## PNSL2 Photosynthetic NDH subunit of lumenal location 2, chloroplastic, Arabidopsis thaliana

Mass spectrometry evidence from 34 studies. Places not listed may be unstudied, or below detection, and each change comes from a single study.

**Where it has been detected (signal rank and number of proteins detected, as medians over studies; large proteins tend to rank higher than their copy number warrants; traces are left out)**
- shoot; no. 1100 of 4100 (4 studies, 790 to 1200)
- leaf; no. 890 of 2500 (11 studies, middle half 800 to 1000)
- rosette; no. 1300 of 4600 (2 studies, 1200 to 1400)
- whole plant; no. 1600 of 4600 (3 studies, 1100 to 2200)
- seedling; no. 1600 of 4500 (8 studies, middle half 1600 to 1800)
- leaf epidermis; no. 2000 of 3700 (1 study)
- leaf epidermis (Arabidopsis thaliana with Fusarium graminearum); no. 2000 of 3600 (1 study)

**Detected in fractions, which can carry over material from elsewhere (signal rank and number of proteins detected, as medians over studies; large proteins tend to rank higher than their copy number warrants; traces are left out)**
- shoot, thylakoids; no. 140 of 2600 (1 study)
- leaf, thylakoid membranes; no. 230 of 1100 (3 studies, 180 to 240)
- chloroplasts; no. 490 of 3700 (1 study)

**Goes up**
- whole seedlings of Arabidopsis thaliana Col-0 grown 3 days in the dark | 72 h white light vs 0 h (etiolated) | 8× (n=3)
- whole seedlings of Arabidopsis thaliana Col-0 grown 3 days in the dark | 96 h white light vs 0 h (etiolated) | 5.1× (n=3)

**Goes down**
- rosette leaves of Arabidopsis thaliana Col-0 plants | combined high light and chilling stress (72 h) vs control conditions, in Col-0 | 1.9× (n=3)
- rosette leaves of hydroponically grown Arabidopsis thaliana Col-0 plants | iron deficiency vs control | 1.8× (n=4)
- rosette leaves of hydroponically grown Arabidopsis thaliana Col-0 plants | simultaneous copper and iron deficiency vs control | 1.9× (n=4)
- leaves of 28-day-old Arabidopsis thaliana plants | pNHP1 line vs wild type | 1.6× (n=3)
- seedlings of Arabidopsis thaliana Col-0 | 150 mM NaCl for 2 days vs untreated, in Col-0 | 2.9× (n=3)